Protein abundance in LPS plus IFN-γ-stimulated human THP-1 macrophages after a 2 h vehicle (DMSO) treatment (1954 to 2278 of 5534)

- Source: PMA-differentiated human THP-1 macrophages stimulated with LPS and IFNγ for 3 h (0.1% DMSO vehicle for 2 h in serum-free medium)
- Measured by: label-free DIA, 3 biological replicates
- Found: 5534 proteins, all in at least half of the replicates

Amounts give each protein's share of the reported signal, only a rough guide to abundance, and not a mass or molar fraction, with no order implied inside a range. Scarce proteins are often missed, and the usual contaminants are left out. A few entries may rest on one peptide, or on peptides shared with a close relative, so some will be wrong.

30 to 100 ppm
Alanine--tRNA ligase, mitochondrial (AARS2); Active breakpoint cluster region-related protein (ABR); Short/branched chain specific acyl-CoA dehydrogenase, mitochondrial (ACADSB); 1-aminocyclopropane-1-carboxylate synthase-like protein 1 (ACCS); Cytoplasmic aconitate hydratase (ACO1); Acyl-coenzyme A thioesterase 13 (ACOT13); Aminoacylase-1 (ACY1); Adenosine deaminase (ADA); Actin filament-associated protein 1 (AFAP1); Protein argonaute-2 (AGO2); 1-acyl-sn-glycerol-3-phosphate acyltransferase epsilon (AGPAT5); S-adenosylhomocysteine hydrolase-like protein 1 (AHCYL1); A-kinase anchor protein 17A (AKAP17A); A-kinase anchor protein 9 (AKAP9); Delta-aminolevulinic acid dehydratase (ALAD); Mitochondrial 10-formyltetrahydrofolate dehydrogenase (ALDH1L2); Alpha-1,3/1,6-mannosyltransferase ALG2 (ALG2); Ankyrin repeat and KH domain-containing protein 1 (ANKHD1); Anoctamin-6 (ANO6); AP-1 complex subunit sigma-2 (AP1S2); Arf-GAP with Rho-GAP domain, ANK repeat and PH domain-containing protein 1 (ARAP1).
ADP-ribosylation factor GTPase-activating protein 1 (ARFGAP1); ADP-ribosylation factor GTPase-activating protein 2 (ARFGAP2); ADP-ribosylation factor GTPase-activating protein 3 (ARFGAP3); E3 ubiquitin-protein ligase ARIH1 (ARIH1); ADP-ribosylation factor-like protein 3 (ARL3); ADP-ribosylation factor-like protein 6-interacting protein 4 (ARL6IP4); Armadillo repeat-containing protein 1 (ARMC1); Arylsulfatase B (ARSB); Set1/Ash2 histone methyltransferase complex subunit ASH2 (ASH2L); Asparagine synthetase [glutamine-hydrolyzing] (ASNS); BPTF-associated chromatin complex component 1 (BACC1); BAG family molecular chaperone regulator 2 (BAG2); Bcl-2-like protein 13 (BCL2L13); Mitochondrial chaperone BCS1 (BCS1L); BET1 homolog (BET1); Cell adhesion molecule 1 (CADM1); Caspase recruitment domain-containing protein 9 (CARD9); Probable cysteine--tRNA ligase, mitochondrial (CARS2); Caspase-3 (CASP3); Caspase-4 (CASP4); Coiled-coil domain-containing protein 134 (CCDC134).
Girdin (CCDC88A); Scavenger receptor cysteine-rich type 1 protein M130 (CD163); Anaphase-promoting complex subunit CDC26 (CDC26); Parafibromin (CDC73); Cyclin-dependent kinase 11A (CDK11A); Centrin-2 (CETN2); Cilia- and flagella-associated protein 20 (CFAP20); Calcium homeostasis endoplasmic reticulum protein (CHERP); ATP-dependent clpX-like chaperone, mitochondrial (CLPX); Collagen alpha-2(IX) chain (COL9A2); Coatomer subunit gamma-2 (COPG2); Cleavage and polyadenylation specificity factor subunit 3 (CPSF3); Probable serine carboxypeptidase CPVL (CPVL); Quinone oxidoreductase-like protein 1 (CRYZL1); Casein kinase I isoform alpha (CSNK1A1); Cystatin-C (CST3); Catenin alpha-1 (CTNNA1); Catenin delta-1 (CTNND1); Cullin-2 (CUL2); Homeobox protein cut-like 1 (CUX1); Uncharacterized protein CXorf38 (CXorf38).
Disabled homolog 2 (DAB2); mRNA-decapping enzyme 1A (DCP1A); Protein DDI1 homolog 2 (DDI2); Probable ATP-dependent RNA helicase DDX10 (DDX10); Probable ATP-dependent RNA helicase DDX52 (DDX52); ATP-dependent RNA helicase DDX54 (DDX54); DENN domain-containing protein 4B (DENND4B); Diacylglycerol O-acyltransferase 1 (DGAT1); Diacylglycerol kinase zeta (DGKZ); Dehydrogenase/reductase SDR family member 9 (DHRS9); ATP-dependent RNA helicase DHX30 (DHX30); DIS3-like exonuclease 2 (DIS3L2); DnaJ homolog subfamily B member 6 (DNAJB6); DnaJ homolog subfamily C member 21 (DNAJC21); Aspartyl aminopeptidase (DNPEP); Cytoplasmic dynein 1 light intermediate chain 2 (DYNC1LI2); Dynein light chain Tctex-type 1 (DYNLT1); Engulfment and cell motility protein 1 (ELMO1); Embigin (EMB); ER membrane protein complex subunit 4 (EMC4); Epsin-1 (EPN1).
Epidermal growth factor receptor substrate 15 (EPS15); Epidermal growth factor receptor substrate 15-like 1 (EPS15L1); Exosome complex component RRP41 (EXOSC4); Constitutive coactivator of PPAR-gamma-like protein 1 (FAM120A); Protein FAM177A1 (FAM177A1); Protein FAM50A (FAM50A); Protein FAM98A (FAM98A); Four and a half LIM domains protein 1 (FHL1); Formin-like protein 2 (FMNL2); Protein farnesyltransferase/geranylgeranyltransferase type-1 subunit alpha (FNTA); Tissue alpha-L-fucosidase (FUCA1); GTPase-activating protein and VPS9 domain-containing protein 1 (GAPVD1); GTP cyclohydrolase 1 (GCH1); Glutamate--cysteine ligase regulatory subunit (GCLM); Growth hormone-inducible transmembrane protein (GHITM); GRB10-interacting GYF protein 2 (GIGYF2); Glycerol kinase (GK); Golgi apparatus protein 1 (GLG1); Glomulin (GLMN); Glycolipid transfer protein (GLTP); GEM-interacting protein (GMIP).
Mannose-1-phosphate guanylyltransferase regulatory subunit alpha (GMPPA); GMP reductase 2 (GMPR2); Guanine nucleotide-binding protein subunit alpha-13 (GNA13); Guanine nucleotide-binding protein G(q) subunit alpha (GNAQ); Vesicle transport protein GOT1B (GOLT1B); Golgi SNAP receptor complex member 2 (GOSR2); Glycerol-3-phosphate dehydrogenase 1-like protein (GPD1L); COP9 signalosome complex subunit 1 (GPS1); GRIP1-associated protein 1 (GRIPAP1); Gasdermin-D (GSDMD); General transcription factor IIF subunit 1 (GTF2F1); General transcription factor IIH subunit 1 (GTF2H1); General transcription factor 3C polypeptide 5 (GTF3C5); Gametocyte-specific factor 1 (GTSF1); Tyrosine-protein kinase HCK (HCK); Histone deacetylase 2 (HDAC2); Heme-binding protein 1 (HEBP1); Hepatocyte growth factor-regulated tyrosine kinase substrate (HGS); Heterogeneous nuclear ribonucleoprotein L-like (HNRNPLL); Putative heat shock protein HSP 90-alpha A4 (HSP90AA4P); Heat shock 70 kDa protein 13 (HSPA13).
Protein HTATIP2 (HTATIP2); Gamma-interferon-inducible lysosomal thiol reductase (IFI30); Intraflagellar transport protein 25 homolog (IFT25); Protein Red (IK); NF-kappa-B essential modulator (IKBKG); DNA-binding protein Ikaros (IKZF1); Interleukin-1 receptor antagonist protein (IL1RN); U3 small nucleolar ribonucleoprotein protein IMP4 (IMP4); Inositol 1,4,5-trisphosphate-gated calcium channel ITPR1 (ITPR1); Transcription factor JunB (JUNB); Alpha-ketoglutarate dehydrogenase component 4 (KGD4); Kinesin-like protein KIF22 (KIF22); Kinesin-like protein KIF2A (KIF2A); DNA ligase 4 (LIG4); Leucyl-cystinyl aminopeptidase (LNPEP); Leucine-rich repeat and calponin homology domain-containing protein 4 (LRCH4); LYR motif-containing protein 2 (LYRM2); Endoplasmic reticulum mannosyl-oligosaccharide 1,2-alpha-mannosidase (MAN1B1); Mitogen-activated protein kinase 14 (MAPK14); Mitogen-activated protein kinase 3 (MAPK3); Methylcrotonoyl-CoA carboxylase subunit alpha, mitochondrial (MCCC1).
Myocyte-specific enhancer factor 2D (MEF2D); Alpha-1,6-mannosyl-glycoprotein 2-beta-N-acetylglucosaminyltransferase (MGAT2); ER membrane protein complex subunit 5 (MMGT1); Matrix metalloproteinase-14 (MMP14); 3-mercaptopyruvate sulfurtransferase (MPST); Large ribosomal subunit protein uL13m (MRPL13); Large ribosomal subunit protein uL14m (MRPL14); Large ribosomal subunit protein uL24m (MRPL24); Large ribosomal subunit protein uL3m (MRPL3); Large ribosomal subunit protein mL37 (MRPL37); Large ribosomal subunit protein mL39 (MRPL39); Large ribosomal subunit protein mL46 (MRPL46); Large ribosomal subunit protein uL29m (MRPL47); Large ribosomal subunit protein mL49 (MRPL49); Large ribosomal subunit protein mL55 (MRPL55); Large ribosomal subunit protein bL9m (MRPL9); Small ribosomal subunit protein uS2m (MRPS2); Small ribosomal subunit protein bS6m (MRPS6); Ribosome-recycling factor, mitochondrial (MRRF); Metaxin-2 (MTX2); MYG1 exonuclease (MYG1).
Unconventional myosin-Ib (MYO1B); NAD kinase 2, mitochondrial (NADK2); Gamma-soluble NSF attachment protein (NAPG); Nuclear cap-binding protein subunit 2 (NCBP2); Neuronal calcium sensor 1 (NCS1); Nucleoporin NDC1 (NDC1); NADH dehydrogenase [ubiquinone] 1 alpha subcomplex subunit 11 (NDUFA11); NADH dehydrogenase [ubiquinone] 1 alpha subcomplex subunit 13 (NDUFA13); NADH dehydrogenase [ubiquinone] 1 beta subcomplex subunit 7 (NDUFB7); NADH dehydrogenase [ubiquinone] iron-sulfur protein 4, mitochondrial (NDUFS4); NADH dehydrogenase [ubiquinone] iron-sulfur protein 6, mitochondrial (NDUFS6); NADH dehydrogenase [ubiquinone] flavoprotein 2, mitochondrial (NDUFV2); Ribosome quality control complex subunit NEMF (NEMF); Nuclear transcription factor Y subunit beta (NFYB); Nuclear transcription factor Y subunit gamma (NFYC); Na(+)/H(+) exchange regulatory cofactor NHE-RF1 (NHERF1); Ninjurin-1 (NINJ1); Deaminated glutathione amidase (NIT1); Nucleoside diphosphate kinase 3 (NME3); U3 small nucleolar RNA-associated protein NOL7 (NOL7); N-acetylneuraminate lyase (NPL).
Nuclear respiratory factor 1 (NRF1); U8 snoRNA-decapping enzyme (NUDT16); Acyl-coenzyme A diphosphatase NUDT19 (NUDT19); Bis(5'-nucleosyl)-tetraphosphatase [asymmetrical] (NUDT2); FMR1-interacting protein NUFIP2 (NUFIP2); Nuclear pore complex protein Nup153 (NUP153); Nucleoporin Nup43 (NUP43); 2'-5'-oligoadenylate synthase 1 (OAS1); UDP-N-acetylglucosamine--peptide N-acetylglucosaminyltransferase 110 kDa subunit (OGT); Osteopetrosis-associated transmembrane protein 1 (OSTM1); Polyadenylate-binding protein-interacting protein 1 (PAIP1); Serine/threonine-protein kinase PAK 1 (PAK1); Mitochondrial import inner membrane translocase subunit TIM16 (PAM16); PAN2-PAN3 deadenylation complex subunit PAN3 (PAN3); Protein mono-ADP-ribosyltransferase PARP14 (PARP14); Lymphokine-activated killer T-cell-originated protein kinase (PBK); Pre-B-cell leukemia transcription factor-interacting protein 1 (PBXIP1); Pre-mRNA cleavage complex 2 protein Pcf11 (PCF11); Protein RRP5 homolog (PDCD11); Pyruvate dehydrogenase protein X component, mitochondrial (PDHX); Pyruvate dehydrogenase phosphatase regulatory subunit, mitochondrial (PDPR).
Sister chromatid cohesion protein PDS5 homolog A (PDS5A); Peroxisomal membrane protein 11B (PEX11B); GPI-anchor transamidase component PIGS (PIGS); PIH1 domain-containing protein 1 (PIH1D1); Phosphatidylinositol 5-phosphate 4-kinase type-2 gamma (PIP4K2C); 1-phosphatidylinositol 4,5-bisphosphate phosphodiesterase gamma-2 (PLCG2); Polymerase delta-interacting protein 2 (POLDIP2); DNA polymerase epsilon subunit 3 (POLE3); DNA-directed RNA polymerase I subunit RPA2 (POLR1B); DNA-directed RNA polymerase II subunit RPB1 (POLR2A); DNA-directed RNA polymerases I, II, and III subunit RPABC5 (POLR2L); Peptidyl-prolyl cis-trans isomerase-like 4 (PPIL4); Serine/threonine-protein phosphatase 6 regulatory subunit 3 (PPP6R3); Lysosomal Pro-X carboxypeptidase (PRCP); 5'-AMP-activated protein kinase catalytic subunit alpha-1 (PRKAA1); Proline-serine-threonine phosphatase-interacting protein 1 (PSTPIP1); Phosphatidylserine synthase 1 (PTDSS1); Protein tyrosine phosphatase type IVA 2 (PTP4A2); Tyrosine-protein phosphatase non-receptor type 2 (PTPN2); Tyrosine-protein phosphatase non-receptor type 23 (PTPN23); Pyrroline-5-carboxylate reductase 3 (PYCR3).
Rab3 GTPase-activating protein catalytic subunit (RAB3GAP1); Rab-like protein 3 (RABL3); Double-strand-break repair protein rad21 homolog (RAD21); Ribonucleoprotein PTB-binding 1 (RAVER1); RNA-binding protein 26 (RBM26); RNA-binding protein 28 (RBM28); RNA-binding protein 5 (RBM5); Retinol dehydrogenase 11 (RDH11); RalBP1-associated Eps domain-containing protein 1 (REPS1); RNA exonuclease 4 (REXO4); Replication factor C subunit 2 (RFC2); Replication factor C subunit 4 (RFC4); Man(5)GlcNAc(2)-PP-dolichol translocation protein RFT1 (RFT1); Chaperone Ric-8A (RIC8A); E3 ubiquitin-protein ligase RING2 (RNF2); E3 ubiquitin-protein ligase RNF25 (RNF25); Ribonucleoside-diphosphate reductase subunit M2 (RRM2); Ribosomal RNA-processing protein 7 homolog A (RRP7A); SAP30-binding protein (SAP30BP); Serine--tRNA ligase, mitochondrial (SARS2); SR-related and CTD-associated factor 4 (SCAF4).
SEC23-interacting protein (SEC23IP); Translocation protein SEC62 (SEC62); Selenoprotein H (SELENOH); Serpin B10 (SERPINB10); Serpin B6 (SERPINB6); Sphingosine-1-phosphate lyase 1 (SGPL1); Superkiller complex protein 3 (SKIC3); Mitochondrial glutamate carrier 1 (SLC25A22); Kanadaptin (SLC4A1AP); Solute carrier family 67 member A1 (SLC67A1); SWI/SNF-related matrix-associated actin-dependent regulator of chromatin subfamily B member 1 (SMARCB1); Structural maintenance of chromosomes protein 2 (SMC2); Small integral membrane protein 12 (SMIM12); Survival motor neuron protein (SMN1); Sorting nexin-9 (SNX9); Maspardin (SPG21); Sepiapterin reductase (SPR); Squalene monooxygenase (SQLE); Cohesin subunit SA-2 (STAG2); Signal transducer and activator of transcription 5B (STAT5B); Signal transducer and activator of transcription 6 (STAT6).
Striatin (STRN); Syntaxin-11 (STX11); SURP and G-patch domain-containing protein 1 (SUGP1); Synapse-associated protein 1 (SYAP1); Nesprin-3 (SYNE3); Transducin beta-like protein 3 (TBL3); Dimethyladenosine transferase 2, mitochondrial (TFB2M); THO complex subunit 1 (THOC1); Nucleolysin TIAR (TIAL1); Protein TMED8 (TMED8); Transmembrane protein 205 (TMEM205); Cell cycle control protein 50A (TMEM30A); Transmembrane protein 41B (TMEM41B); Thiol S-methyltransferase TMT1A (TMT1A); Tumor necrosis factor alpha-induced protein 2 (TNFAIP2); Toll-interacting protein (TOLLIP); Torsin-4A (TOR4A); TOX high mobility group box family member 4 (TOX4); TRAF3-interacting JNK-activating modulator (TRAF3IP3); Trafficking protein particle complex subunit 12 (TRAPPC12); Trafficking protein particle complex subunit 4 (TRAPPC4).
E3 ubiquitin-protein ligase TRIM33 (TRIM33); Telomerase RNA component interacting RNase (TRIR); tRNA (guanine(26)-N(2))-dimethyltransferase (TRMT1); Multifunctional methyltransferase subunit TRM112-like protein (TRMT112); tRNA (uracil-5-)-methyltransferase homolog A (TRMT2A); Gamma-tubulin complex component 2 (TUBGCP2); Alpha-taxilin (TXLNA); Thioredoxin domain-containing protein 9 (TXNDC9); NEDD8-activating enzyme E1 catalytic subunit (UBA3); Ubiquitin-like modifier-activating enzyme 5 (UBA5); Ubiquitin-like modifier-activating enzyme 7 (UBA7); Ubiquitin/ISG15-conjugating enzyme E2 L6 (UBE2L6); Ubiquitin-conjugating enzyme E2 Q1 (UBE2Q1); E3 ubiquitin-protein ligase UBR4 (UBR4); UBX domain-containing protein 4 (UBXN4); UDP-glucose 6-dehydrogenase (UGDH); Protein unc-93 homolog B1 (UNC93B1); Ubiquitin carboxyl-terminal hydrolase 5 (USP5); U3 small nucleolar RNA-associated protein 15 homolog (UTP15); Utrophin (UTRN); UDP-glucuronic acid decarboxylase 1 (UXS1).
Guanine nucleotide exchange factor VAV3 (VAV3); Vascular cell adhesion protein 1 (VCAM1); Vacuolar protein sorting-associated protein 16 homolog (VPS16); Vacuolar protein-sorting-associated protein 36 (VPS36); Serine/threonine-protein kinase VRK1 (VRK1); WD repeat-containing protein 48 (WDR48); Protein YIF1A (YIF1A); Zinc finger CCCH domain-containing protein 18 (ZC3H18); Palmitoyltransferase ZDHHC5 (ZDHHC5); Zinc-regulated GTPase metalloprotein activator 1A (ZNG1A).